**Proteome of TMN-selected Escherichia coli Ec223 variant 1 grown as biofilm without biocide [1-420 of 2520]**

Variant 1 was recovered from E. coli Ec223 biofilms after roughly a month of repeated exposure to TMN, an amine biocide that disrupts bacterial membranes. Such variants frequently carried lipopolysaccharide-biosynthesis mutations and showed low-level rifampicin resistance. The variant was grown as a 72 h biofilm in diluted tryptic soy broth, then kept 24 h at 20 °C in fresh medium without biocide, and whole cells were lysed.

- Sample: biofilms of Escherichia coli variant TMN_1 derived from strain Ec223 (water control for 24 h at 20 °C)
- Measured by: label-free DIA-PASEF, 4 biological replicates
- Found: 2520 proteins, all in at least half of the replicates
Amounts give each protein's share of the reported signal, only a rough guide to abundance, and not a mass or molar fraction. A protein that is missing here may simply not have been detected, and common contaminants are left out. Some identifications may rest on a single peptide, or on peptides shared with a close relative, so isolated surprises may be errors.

rank	symbol	description	abundance (%)	found_in
1	ompA	Outer membrane protein A	1.1	4/4
2	rpsP	Small ribosomal subunit protein bS16	0.94	4/4
3	tufA/tufB	Elongation factor Tu 1	0.91	4/4
4	cspA	Cold shock protein CspA	0.9	4/4
5	hupA	DNA-binding protein HU-alpha	0.88	4/4
6	eno	Enolase	0.84	4/4
7	pflB	Formate acetyltransferase 1	0.79	4/4
8	gapA	Glyceraldehyde-3-phosphate dehydrogenase A	0.77	4/4
9	rplQ	Large ribosomal subunit protein bL17	0.76	4/4
10	osmY	Osmotically-inducible protein Y	0.76	4/4
11	rplA	Large ribosomal subunit protein uL1	0.76	4/4
12	rpsR	Small ribosomal subunit protein bS18	0.75	4/4
13	rplF	Large ribosomal subunit protein uL6	0.65	4/4
14	rplL	Large ribosomal subunit protein bL12	0.64	4/4
15	cspC	Cold shock-like protein CspC	0.63	4/4
16	rplY	Large ribosomal subunit protein bL25	0.62	4/4
17	rplC	Large ribosomal subunit protein uL3	0.6	4/4
18	rpsD	Small ribosomal subunit protein uS4	0.6	4/4
19	rplB	Large ribosomal subunit protein uL2	0.59	4/4
20	gadA	Glutamate decarboxylase alpha	0.58	4/4
21	rpsI	Small ribosomal subunit protein uS9	0.56	4/4
22	fusA	Elongation factor G	0.56	4/4
23	hns	DNA-binding protein H-NS	0.54	4/4
24	skp	Chaperone protein Skp	0.54	4/4
25	rpmD	Large ribosomal subunit protein uL30	0.52	4/4
26	rpsE	Small ribosomal subunit protein uS5	0.52	4/4
27	atpD	ATP synthase subunit beta	0.51	4/4
28	rpsT	Small ribosomal subunit protein bS20	0.5	4/4
29	rpsA	Small ribosomal subunit protein bS1	0.49	4/4
30	cspE	Cold shock-like protein CspE	0.49	4/4
31	ompX	Outer membrane protein X	0.49	4/4
32	rpsU	Small ribosomal subunit protein bS21	0.48	4/4
33	rplX	Large ribosomal subunit protein uL24	0.47	4/4
34	mdh	Malate dehydrogenase	0.47	4/4
35	rpsC	Small ribosomal subunit protein uS3	0.47	4/4
36	pgk	Phosphoglycerate kinase	0.47	4/4
37	yjbJ	UPF0337 protein YjbJ	0.47	4/4
38	rpsG	Small ribosomal subunit protein uS7	0.46	4/4
39	ihfB	Integration host factor subunit beta	0.46	4/4
40	rpsB	Small ribosomal subunit protein uS2	0.46	4/4
41	groEL	Chaperonin GroEL	0.45	4/4
42	rplU	Large ribosomal subunit protein bL21	0.44	4/4
43	kbp	Potassium binding protein Kbp	0.44	4/4
44	rpsJ	Small ribosomal subunit protein uS10	0.44	4/4
45	adhE	Bifunctional aldehyde-alcohol dehydrogenase AdhE	0.44	4/4
46	rpsM	Small ribosomal subunit protein uS13	0.42	4/4
47	gpmA	2,3-bisphosphoglycerate-dependent phosphoglycerate mutase	0.42	4/4
48	rplJ	Large ribosomal subunit protein uL10	0.41	4/4
49	fbaA	Fructose-bisphosphate aldolase class 2	0.4	4/4
50	frr	Ribosome-recycling factor	0.4	4/4
51	rplK	Large ribosomal subunit protein uL11	0.4	4/4
52	atpA	ATP synthase subunit alpha	0.39	4/4
53	tig	Trigger factor	0.38	4/4
54	rplE	Large ribosomal subunit protein uL5	0.38	4/4
55	rpsF	Small ribosomal subunit protein bS6	0.36	4/4
56	rplI	Large ribosomal subunit protein bL9	0.35	4/4
57	rplD	Large ribosomal subunit protein uL4	0.35	4/4
58	crr	PTS system glucose-specific EIIA component	0.35	4/4
59	rpoB	DNA-directed RNA polymerase subunit beta	0.35	4/4
60	yahO	Uncharacterized protein YahO	0.33	4/4
61	rpsK	Small ribosomal subunit protein uS11	0.33	4/4
62	pnp	Polyribonucleotide nucleotidyltransferase	0.33	4/4
63	glyA	Serine hydroxymethyltransferase	0.32	4/4
64	gadC	Glutamate/gamma-aminobutyrate antiporter	0.32	4/4
65	ycaC	Probable hydrolase YcaC	0.32	4/4
66	pykF	Pyruvate kinase I	0.31	4/4
67	rplV	Large ribosomal subunit protein uL22	0.31	4/4
68	rpoC	DNA-directed RNA polymerase subunit beta'	0.31	4/4
69	rplO	Large ribosomal subunit protein uL15	0.31	4/4
70	sra	Stationary-phase-induced ribosome-associated protein	0.3	4/4
71	icd	Isocitrate dehydrogenase [NADP]	0.3	4/4
72	ompC	Outer membrane porin C	0.29	4/4
73	yqjD	Uncharacterized protein YqjD	0.29	4/4
74	rplS	Large ribosomal subunit protein bL19	0.29	4/4
75	wrbA	NAD(P)H dehydrogenase (quinone)	0.29	4/4
76	ihfA	Integration host factor subunit alpha	0.29	4/4
77	lpp	Major outer membrane lipoprotein Lpp	0.29	4/4
78	aceE	Pyruvate dehydrogenase E1 component	0.28	4/4
79	sucC	Succinate--CoA ligase [ADP-forming] subunit beta	0.28	4/4
80	dnaK	Chaperone protein DnaK	0.28	4/4
81	ridA	2-iminobutanoate/2-iminopropanoate deaminase	0.28	4/4
82	adk	Adenylate kinase	0.27	4/4
83	elaB	Protein ElaB	0.27	4/4
84	galU	UTP--glucose-1-phosphate uridylyltransferase	0.27	4/4
85	ydcL	Uncharacterized lipoprotein YdcL	0.27	4/4
86	tpx	Thiol peroxidase	0.26	4/4
87	aspA	Aspartate ammonia-lyase	0.26	4/4
88	rplM	Large ribosomal subunit protein uL13	0.26	4/4
89	rpmF	Large ribosomal subunit protein bL32	0.26	4/4
90	ndk	Nucleoside diphosphate kinase	0.24	4/4
91	upp	Uracil phosphoribosyltransferase	0.24	4/4
92	accB	Biotin carboxyl carrier protein of acetyl-CoA carboxylase	0.24	4/4
93	talB	Transaldolase B	0.24	4/4
94	purA	Adenylosuccinate synthetase	0.24	4/4
95	ecnB	Entericidin B	0.23	4/4
96	rpsH	Small ribosomal subunit protein uS8	0.23	4/4
97	fabI	Enoyl-[acyl-carrier-protein] reductase [NADH] FabI	0.23	4/4
98	aceA	Isocitrate lyase	0.23	4/4
99	astC	Succinylornithine transaminase	0.22	4/4
100	arcA	Aerobic respiration control protein ArcA	0.22	4/4
101	grxC	Glutaredoxin 3	0.22	4/4
102	ptsI	Phosphoenolpyruvate-protein phosphotransferase	0.22	4/4
103	tsf	Elongation factor Ts	0.21	4/4
104	ackA	Acetate kinase	0.21	4/4
105	rpoA	DNA-directed RNA polymerase subunit alpha	0.21	4/4
106	efp	Elongation factor P	0.21	4/4
107	trxA	Thioredoxin 1	0.21	4/4
108	aceF	Dihydrolipoyllysine-residue acetyltransferase component of pyruvate dehydrogenase complex	0.21	4/4
109	hslU	ATP-dependent protease ATPase subunit HslU	0.21	4/4
110	deaD	ATP-dependent RNA helicase DeaD	0.21	4/4
111	gltA	Citrate synthase	0.21	4/4
112	pepD	Cytosol non-specific dipeptidase	0.2	4/4
113	sucB	Dihydrolipoyllysine-residue succinyltransferase component of 2-oxoglutarate dehydrogenase complex	0.2	4/4
114	ahpC	Alkyl hydroperoxide reductase C	0.2	4/4
115	gltI	Glutamate/aspartate import solute-binding protein	0.2	4/4
116	rpmB	Large ribosomal subunit protein bL28	0.2	4/4
117	yjdN	Protein YjdN	0.2	4/4
118	pfkA	ATP-dependent 6-phosphofructokinase isozyme 1	0.19	4/4
119	mglB	D-galactose/methyl-galactoside binding periplasmic protein MglB	0.19	4/4
120	rplN	Large ribosomal subunit protein uL14	0.19	4/4
121	yiaF	Uncharacterized protein YiaF	0.19	4/4
122	sucD	Succinate--CoA ligase [ADP-forming] subunit alpha	0.18	4/4
123	uspF	Universal stress protein F	0.18	4/4
124	bipA	Large ribosomal subunit assembly factor BipA	0.18	4/4
125	purC	Phosphoribosylaminoimidazole-succinocarboxamide synthase	0.18	4/4
126	adhP	Alcohol dehydrogenase, propanol-preferring	0.18	4/4
127	yfcZ	UPF0381 protein YfcZ	0.18	3/4
128	deoB	Phosphopentomutase	0.18	4/4
129	groES	Co-chaperonin GroES	0.18	4/4
130	dps	DNA protection during starvation protein	0.17	4/4
131	ppa	Inorganic pyrophosphatase	0.17	4/4
132	prs	Ribose-phosphate pyrophosphokinase	0.17	4/4
133	cysK	Cysteine synthase A	0.17	4/4
134	yhbY	RNA-binding protein YhbY	0.17	4/4
135	fklB	FKBP-type 22 kDa peptidyl-prolyl cis-trans isomerase	0.17	4/4
136	rho	Transcription termination factor Rho	0.17	4/4
137	thrS	Threonine--tRNA ligase	0.17	4/4
138	rpsL	Small ribosomal subunit protein uS12	0.16	4/4
139	rraA	Regulator of ribonuclease activity A	0.16	4/4
140	yeaG	Serine/threonine kinase YeaG	0.16	4/4
141	infB	Translation initiation factor IF-2	0.16	4/4
142	tpiA	Triosephosphate isomerase	0.15	4/4
143	rpsN	Small ribosomal subunit protein uS14	0.15	4/4
144	luxS	S-ribosylhomocysteine lyase	0.15	4/4
145	dkgA	Methylglyoxal reductase DkgA	0.15	4/4
146	sodA	Superoxide dismutase [Mn]	0.15	4/4
147	yfiF	Uncharacterized tRNA/rRNA methyltransferase YfiF	0.15	4/4
148	cydA	Cytochrome bd-I ubiquinol oxidase subunit 1	0.15	4/4
149	acpP	Acyl carrier protein	0.15	4/4
150	sspA	Stringent starvation protein A	0.15	4/4
151	yihI	Der GTPase-activating protein YihI	0.15	4/4
152	gpt	Xanthine-guanine phosphoribosyltransferase	0.15	4/4
153	bfr	Bacterioferritin	0.15	4/4
154	pykA	Pyruvate kinase II	0.15	4/4
155	asnS	Asparagine--tRNA ligase	0.15	4/4
156	yaeH	UPF0325 protein YaeH	0.14	4/4
157	fruA	PTS system fructose-specific EIIB'BC component	0.14	4/4
158	hldD	ADP-L-glycero-D-manno-heptose-6-epimerase	0.14	4/4
159	clpB	Chaperone protein ClpB	0.14	4/4
160	rmf	Ribosome modulation factor	0.14	4/4
161	manX	PTS system mannose-specific EIIAB component	0.14	4/4
162	pta	Phosphate acetyltransferase	0.14	4/4
163	rpsS	Small ribosomal subunit protein uS19	0.14	4/4
164	ssb	Single-stranded DNA-binding protein	0.14	4/4
165	lrp	Leucine-responsive regulatory protein	0.14	4/4
166	rraB	Regulator of ribonuclease activity B	0.14	4/4
167	fabF	3-oxoacyl-[acyl-carrier-protein] synthase 2	0.14	4/4
168	accC	Biotin carboxylase	0.14	4/4
169	pckA	Phosphoenolpyruvate carboxykinase (ATP)	0.14	4/4
170	gnd	6-phosphogluconate dehydrogenase, decarboxylating	0.13	4/4
171	aspC	Aspartate aminotransferase	0.13	4/4
172	acs	Acetyl-coenzyme A synthetase	0.13	4/4
173	fkpA	FKBP-type peptidyl-prolyl cis-trans isomerase FkpA	0.13	4/4
174	purD	Phosphoribosylamine--glycine ligase	0.13	4/4
175	qorA	Quinone oxidoreductase 1	0.13	4/4
176	fliC	Flagellin	0.13	4/4
177	fur	Ferric uptake regulation protein	0.13	4/4
178	galF	UTP--glucose-1-phosphate uridylyltransferase	0.13	4/4
179	fadL	Long-chain fatty acid transport protein	0.12	4/4
180	frdB	Fumarate reductase iron-sulfur subunit	0.12	4/4
181	tnaA	Tryptophanase	0.12	4/4
182	bamB	Outer membrane protein assembly factor BamB	0.12	4/4
183	yciF	Protein YciF	0.12	4/4
184	rplP	Large ribosomal subunit protein uL16	0.12	4/4
185	atpG	ATP synthase gamma chain	0.12	4/4
186	talA	Transaldolase A	0.12	4/4
187	lon	Lon protease	0.12	4/4
188	htpG	Chaperone protein HtpG	0.12	4/4
189	ftsH	ATP-dependent zinc metalloprotease FtsH	0.12	4/4
190	msrA	Peptide methionine sulfoxide reductase MsrA	0.12	4/4
191	rpmA	Large ribosomal subunit protein bL27	0.12	4/4
192	infC	Translation initiation factor IF-3	0.12	4/4
193	tdh	L-threonine 3-dehydrogenase	0.12	4/4
194	yccJ	Uncharacterized protein YccJ	0.12	4/4
195	gabT	4-aminobutyrate aminotransferase GabT	0.12	4/4
196	guaB	Inosine-5'-monophosphate dehydrogenase	0.12	4/4
197	rplR	Large ribosomal subunit protein uL18	0.12	4/4
198	spy	Periplasmic chaperone Spy	0.11	4/4
199	degP	Periplasmic serine endoprotease DegP	0.11	4/4
200	carA	Carbamoyl phosphate synthase small chain	0.11	4/4
201	mreB	Cell shape-determining protein MreB	0.11	4/4
202	bamC	Outer membrane protein assembly factor BamC	0.11	4/4
203	deoD	Purine nucleoside phosphorylase DeoD-type	0.11	4/4
204	dcrB	Inner membrane lipoprotein DcrB	0.11	4/4
205	ftsZ	Cell division protein FtsZ	0.11	4/4
206	yajC	Sec translocon accessory complex subunit YajC	0.11	4/4
207	sdhA	Succinate dehydrogenase flavoprotein subunit	0.11	4/4
208	chrR	Quinone reductase	0.11	4/4
209	csgG	Curli production assembly/transport component CsgG	0.11	4/4
210	glnB	Nitrogen regulatory protein P-II 1	0.11	4/4
211	nfuA	Fe/S biogenesis protein NfuA	0.11	4/4
212	gpmI	2,3-bisphosphoglycerate-independent phosphoglycerate mutase	0.11	4/4
213	lysS	Lysine--tRNA ligase	0.11	4/4
214	hfq	RNA-binding protein Hfq	0.11	4/4
215	carB	Carbamoyl phosphate synthase large chain	0.11	4/4
216	proS	Proline--tRNA ligase	0.11	4/4
217	degQ	Periplasmic pH-dependent serine endoprotease DegQ	0.11	4/4
218	gmhA	Phosphoheptose isomerase	0.11	4/4
219	ygiW	Protein YgiW	0.1	4/4
220	sodB	Superoxide dismutase [Fe]	0.1	4/4
221	hflC	Modulator of FtsH protease HflC	0.1	4/4
222	yebF	Protein YebF	0.1	4/4
223	bamD	Outer membrane protein assembly factor BamD	0.1	4/4
224	tolB	Tol-Pal system protein TolB	0.1	4/4
225	acnB	Aconitate hydratase B	0.1	4/4
226	bamA	Outer membrane protein assembly factor BamA	0.1	4/4
227	fruK	1-phosphofructokinase	0.1	4/4
228	nusB	Transcription antitermination protein NusB	0.1	4/4
229	fabH	Beta-ketoacyl-[acyl-carrier-protein] synthase III	0.1	4/4
230	metK	S-adenosylmethionine synthase	0.1	4/4
231	slp	Outer membrane protein Slp	0.1	4/4
232	fldA	Flavodoxin 1	0.1	4/4
233	amyA	Cytoplasmic alpha-amylase	0.1	4/4
234	rcsB	Transcriptional regulatory protein RcsB	0.1	4/4
235	ompW	Outer membrane protein W	0.1	4/4
236	kbl	2-amino-3-ketobutyrate coenzyme A ligase	0.1	4/4
237	ybjP	Uncharacterized lipoprotein YbjP	0.1	4/4
238	rpmG	Large ribosomal subunit protein bL33	0.099	4/4
239	minD	Septum site-determining protein MinD	0.099	4/4
240	lpdA	Dihydrolipoyl dehydrogenase	0.099	4/4
241	purF	Amidophosphoribosyltransferase	0.099	4/4
242	deoC	Deoxyribose-phosphate aldolase	0.098	4/4
243	oppA	Periplasmic oligopeptide-binding protein OppA	0.098	4/4
244	ompF	Outer membrane porin F	0.098	4/4
245	crp	DNA-binding transcriptional dual regulator CRP	0.098	4/4
246	fabB	3-oxoacyl-[acyl-carrier-protein] synthase 1	0.097	4/4
247	dppA	Dipeptide-binding protein	0.097	4/4
248	sdhB	Succinate dehydrogenase iron-sulfur subunit	0.097	4/4
249	purH	Bifunctional purine biosynthesis protein PurH	0.096	4/4
250	yajQ	Nucleotide-binding protein YajQ	0.096	4/4
251	yccU	Uncharacterized protein YccU	0.096	4/4
252	narZ	Respiratory nitrate reductase 2 alpha chain	0.096	4/4
253	kdsA	2-dehydro-3-deoxyphosphooctonate aldolase	0.096	4/4
254	ppnP	Pyrimidine/purine nucleoside phosphorylase	0.096	4/4
255	dapA	4-hydroxy-tetrahydrodipicolinate synthase	0.095	4/4
256	osmE	Osmotically-inducible putative lipoprotein OsmE	0.095	4/4
257	prlC	Oligopeptidase A	0.095	4/4
258	pgl	6-phosphogluconolactonase	0.095	4/4
259	yibF	Uncharacterized GST-like protein YibF	0.095	4/4
260	udp	Uridine phosphorylase	0.094	4/4
261	recA	Protein RecA	0.094	4/4
262	lptA	Lipopolysaccharide export system protein LptA	0.094	3/4
263	crl	Sigma factor-binding protein Crl	0.093	4/4
264	ychF	Ribosome-binding ATPase YchF	0.093	4/4
265	yahK	Aldehyde reductase YahK	0.093	4/4
266	yegP	UPF0339 protein YegP	0.093	4/4
267	uspG	Universal stress protein UP12	0.093	3/4
268	nmpC	Putative outer membrane porin protein NmpC	0.092	4/4
269	psiF	Phosphate starvation-inducible protein PsiF	0.092	4/4
270	argT	Lysine/arginine/ornithine-binding periplasmic protein	0.092	4/4
271	fruB	Multiphosphoryl transfer protein	0.091	4/4
272	serS	Serine--tRNA ligase	0.091	4/4
273	rbsB	Ribose import binding protein RbsB	0.09	4/4
274	ppsA	Phosphoenolpyruvate synthase	0.09	4/4
275	ppiB	Peptidyl-prolyl cis-trans isomerase B	0.09	4/4
276	glnA	Glutamine synthetase	0.089	4/4
277	eda	KHG/KDPG aldolase	0.089	4/4
278	ettA	Energy-dependent translational throttle protein EttA	0.089	4/4
279	grcA	Autonomous glycyl radical cofactor	0.088	4/4
280	osmC	Peroxiredoxin OsmC	0.088	4/4
281	rcsF	Outer membrane lipoprotein RcsF	0.088	4/4
282	lepB	Signal peptidase I	0.088	4/4
283	aldB	Aldehyde dehydrogenase B	0.087	4/4
284	tktA	Transketolase 1	0.086	4/4
285	pyrG	CTP synthase	0.086	4/4
286	rplT	Large ribosomal subunit protein bL20	0.085	4/4
287	sucA	2-oxoglutarate dehydrogenase E1 component	0.085	4/4
288	nusA	Transcription termination/antitermination protein NusA	0.084	4/4
289	ydgH	Protein YdgH	0.084	4/4
290	rne	Ribonuclease E	0.084	4/4
291	nusG	Transcription termination/antitermination protein NusG	0.084	4/4
292	yciI	Protein YciI	0.083	4/4
293	rpiA	Ribose-5-phosphate isomerase A	0.083	4/4
294	patD	Gamma-aminobutyraldehyde dehydrogenase	0.083	4/4
295	ydgJ	Uncharacterized oxidoreductase YdgJ	0.083	4/4
296	hchA	Protein/nucleic acid deglycase 1	0.083	4/4
297	atpF	ATP synthase subunit b	0.082	4/4
298	manZ	PTS system mannose-specific EIID component	0.082	4/4
299	bcp	Peroxiredoxin Bcp	0.081	4/4
300	ahr	Aldehyde reductase Ahr	0.081	4/4
301	narY	Respiratory nitrate reductase 2 beta chain	0.081	4/4
302	astD	N-succinylglutamate 5-semialdehyde dehydrogenase	0.08	4/4
303	cspB	Cold shock-like protein CspB	0.08	4/4
304	purB	Adenylosuccinate lyase	0.08	4/4
305	grxB	Glutaredoxin 2	0.079	4/4
306	rpsO	Small ribosomal subunit protein uS15	0.079	4/4
307	fabA	3-hydroxydecanoyl-[acyl-carrier-protein] dehydratase	0.079	4/4
308	katE	Catalase HPII	0.079	4/4
309	yeaD	Putative glucose-6-phosphate 1-epimerase	0.078	4/4
310	ybaA	Uncharacterized protein YbaA	0.078	4/4
311	cyoA	Cytochrome bo(3) ubiquinol oxidase subunit 2	0.078	4/4
312	ompR	DNA-binding dual transcriptional regulator OmpR	0.078	4/4
313	uspE	Universal stress protein E	0.078	4/4
314	rpmE	Large ribosomal subunit protein bL31	0.078	4/4
315	mtlA	PTS system mannitol-specific EIICBA component	0.077	4/4
316	pgm	Phosphoglucomutase	0.077	4/4
317	tktB	Transketolase 2	0.076	4/4
318	ptsG	PTS system glucose-specific EIICB component	0.075	4/4
319	gstB	Glutathione S-transferase GstB	0.075	4/4
320	ydcS	Bifunctional polyhydroxybutyrate synthase / ABC transporter periplasmic binding protein	0.075	4/4
321	pyrB	Aspartate carbamoyltransferase catalytic subunit	0.075	4/4
322	dolP	Outer membrane lipoprotein DolP	0.075	4/4
323	yajO	1-deoxyxylulose-5-phosphate synthase YajO	0.074	4/4
324	alaS	Alanine--tRNA ligase	0.074	4/4
325	fabG	3-oxoacyl-[acyl-carrier-protein] reductase FabG	0.074	4/4
326	guaA	GMP synthase [glutamine-hydrolyzing]	0.074	4/4
327	pepQ	Xaa-Pro dipeptidase	0.073	4/4
328	suhB	Nus factor SuhB	0.073	4/4
329	ybgS	Uncharacterized protein YbgS	0.073	4/4
330	blc	Outer membrane lipoprotein Blc	0.072	4/4
331	dacA	D-alanyl-D-alanine carboxypeptidase DacA	0.072	4/4
332	glmS	Glutamine--fructose-6-phosphate aminotransferase [isomerizing]	0.071	4/4
333	glyS	Glycine--tRNA ligase beta subunit	0.071	4/4
334	der	GTPase Der	0.071	4/4
335	yciE	Protein YciE	0.071	4/4
336	ynhG	Probable L,D-transpeptidase YnhG	0.071	4/4
337	pgi	Glucose-6-phosphate isomerase	0.071	4/4
338	purL	Phosphoribosylformylglycinamidine synthase	0.07	4/4
339	melA	Alpha-galactosidase	0.07	4/4
340	serA	D-3-phosphoglycerate dehydrogenase	0.07	4/4
341	pyrI	Aspartate carbamoyltransferase regulatory chain	0.07	4/4
342	yniA	Probable ketoamine kinase YniA	0.07	4/4
343	srmB	ATP-dependent RNA helicase SrmB	0.07	4/4
344	yjbR	Uncharacterized protein YjbR	0.069	4/4
345	rpoD	RNA polymerase sigma factor RpoD	0.069	4/4
346	gyrA	DNA gyrase subunit A	0.069	4/4
347	pepB	Peptidase B	0.069	4/4
348	agp	Glucose-1-phosphatase	0.068	4/4
349	leuS	Leucine--tRNA ligase	0.068	4/4
350	yhbO	Protein/nucleic acid deglycase 2	0.068	4/4
351	trpS	Tryptophan--tRNA ligase	0.068	4/4
352	lepA	Elongation factor 4	0.068	4/4
353	acrA	Multidrug efflux pump subunit AcrA	0.067	4/4
354	yjdM	Protein YjdM	0.067	4/4
355	dacC	D-alanyl-D-alanine carboxypeptidase DacC	0.067	4/4
356	ribB	3,4-dihydroxy-2-butanone 4-phosphate synthase	0.067	4/4
357	yciO	Uncharacterized protein YciO	0.067	4/4
358	yggE	Uncharacterized protein YggE	0.067	4/4
359	actP	Cation/acetate symporter ActP	0.067	4/4
360	ptsH	Phosphocarrier protein HPr	0.066	4/4
361	pyrD	Dihydroorotate dehydrogenase (quinone)	0.066	4/4
362	gyrB	DNA gyrase subunit B	0.066	4/4
363	prmB	Ribosomal protein uL3 glutamine methyltransferase	0.066	4/4
364	rsmC	Ribosomal RNA small subunit methyltransferase C	0.066	4/4
365	cydB	Cytochrome bd-I ubiquinol oxidase subunit 2	0.066	4/4
366	ygaM	Uncharacterized protein YgaM	0.065	4/4
367	hemL	Glutamate-1-semialdehyde 2,1-aminomutase	0.065	4/4
368	rhlE	ATP-dependent RNA helicase RhlE	0.065	4/4
369	dsbA	Thiol:disulfide interchange protein DsbA	0.065	4/4
370	gltX	Glutamate--tRNA ligase	0.065	4/4
371	aroK	Shikimate kinase 1	0.064	4/4
372	ydhF	Oxidoreductase YdhF	0.064	4/4
373	frdA	Fumarate reductase flavoprotein subunit	0.063	4/4
374	pepN	Aminopeptidase N	0.063	4/4
375	lpxA	Acyl-[acyl-carrier-protein]--UDP-N-acetylglucosamine O-acyltransferase	0.063	4/4
376	rbfA	30S ribosome-binding factor	0.063	4/4
377	ppiD	Periplasmic chaperone PpiD	0.062	4/4
378	deoA	Thymidine phosphorylase	0.062	4/4
379	pheT	Phenylalanine--tRNA ligase beta subunit	0.062	4/4
380	yecD	Isochorismatase family protein YecD	0.062	4/4
381	gcvT	Aminomethyltransferase	0.062	4/4
382	mlaC	Intermembrane phospholipid transport system binding protein MlaC	0.061	4/4
383	hflK	Modulator of FtsH protease HflK	0.061	4/4
384	fbaB	Fructose-bisphosphate aldolase class 1	0.06	4/4
385	serC	Phosphoserine aminotransferase	0.06	4/4
386	aspS	Aspartate--tRNA ligase	0.06	4/4
387	slyD	FKBP-type peptidyl-prolyl cis-trans isomerase SlyD	0.06	4/4
388	purM	Phosphoribosylformylglycinamidine cyclo-ligase	0.059	4/4
389	yhbW	Luciferase-like monooxygenase	0.059	4/4
390	pdxI	Pyridoxine 4-dehydrogenase	0.059	4/4
391	purT	Formate-dependent phosphoribosylglycinamide formyltransferase	0.059	4/4
392	sdaA	L-serine dehydratase 1	0.058	4/4
393	nuoG	NADH-quinone oxidoreductase subunit G	0.058	4/4
394	btuE	Thioredoxin/glutathione peroxidase BtuE	0.058	4/4
395	ytfQ	Galactofuranose-binding protein YtfQ	0.058	4/4
396	nuoC	NADH-quinone oxidoreductase subunit C/D	0.058	4/4
397	rhlB	ATP-dependent RNA helicase RhlB	0.057	4/4
398	topA	DNA topoisomerase 1	0.057	4/4
399	rplW	Large ribosomal subunit protein uL23	0.057	4/4
400	greA	Transcription elongation factor GreA	0.057	4/4
401	zwf	Glucose-6-phosphate 1-dehydrogenase	0.057	4/4
402	zapG	Z-ring associated protein G	0.057	4/4
403	cysS	Cysteine--tRNA ligase	0.056	4/4
404	grpE	Protein GrpE	0.056	4/4
405	yrdA	Protein YrdA	0.056	4/4
406	folA	Dihydrofolate reductase	0.056	4/4
407	yiiM	Protein YiiM	0.056	4/4
408	aceB	Malate synthase A	0.056	4/4
409	accD	Acetyl-coenzyme A carboxylase carboxyl transferase subunit beta	0.056	4/4
410	hinT	Purine nucleoside phosphoramidase	0.056	4/4
411	nrdB	Ribonucleoside-diphosphate reductase 1 subunit beta	0.056	4/4
412	putA	Bifunctional protein PutA	0.055	4/4
413	iscS	Cysteine desulfurase IscS	0.055	4/4
414	valS	Valine--tRNA ligase	0.055	4/4
415	uxaC	Uronate isomerase	0.054	4/4
416	nrdA	Ribonucleoside-diphosphate reductase 1 subunit alpha	0.054	4/4
417	hdeB	Acid stress chaperone HdeB	0.054	4/4
418	glcB	Malate synthase G	0.054	4/4
419	secD	Protein translocase subunit SecD	0.054	4/4
420	proQ	RNA chaperone ProQ	0.054	4/4

OmpA, ribosomal proteins, elongation factor Tu and glycolytic enzymes such as enolase and GAPDH head the list, as expected for whole E. coli cells. The periplasmic chaperone Skp and the outer membrane protein OmpX are also prominent, reflecting a well-represented envelope.